NimC1 – Nimrod C1, isoform A, Drosophila melanogaster

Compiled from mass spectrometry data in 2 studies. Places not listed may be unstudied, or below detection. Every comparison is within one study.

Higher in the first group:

  Lsp2 RNAi vs lacZ RNAi control, in adult female Drosophila melanogaster at day 4: 1.5× (n=6)
  POLγ exonuclease-deficient mtDNA mutator vs tamas wild-type control, in fat body of third instar Drosophila melanogaster larvae: 11× (n=4)
  POLγ exonuclease-deficient mtDNA mutator vs tamas wild-type control, in whole third instar Drosophila melanogaster larvae: 4.7× (n=4)

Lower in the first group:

  heterozygous atg2 mutation vs mtDNA mutator alone, in whole third instar Drosophila melanogaster larvae: 2.3× (n=4)
  heterozygous dilp1 mutation vs mtDNA mutator alone, in whole third instar Drosophila melanogaster larvae: 2× (n=4)
  heterozygous tim14 mutation vs mtDNA mutator alone, in whole third instar Drosophila melanogaster larvae: 2.3× (n=4)